Transcription factor-like protein DPB (DPB), Arabidopsis thaliana

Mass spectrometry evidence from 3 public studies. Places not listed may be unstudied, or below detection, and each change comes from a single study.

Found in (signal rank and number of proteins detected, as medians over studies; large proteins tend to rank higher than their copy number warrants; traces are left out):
- seedling | no. 3400 of 5800 (1 study)
- whole plant | no. 7100 of 10000 (1 study)

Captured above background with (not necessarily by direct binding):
- ACINUS ΔRSB-TurboID pull-down vs YFP-TurboID control [streptavidin pull-downs from biotin-treated Arabidopsis thaliana seedlings expressing TurboID fusions]: 3.5x (n=3)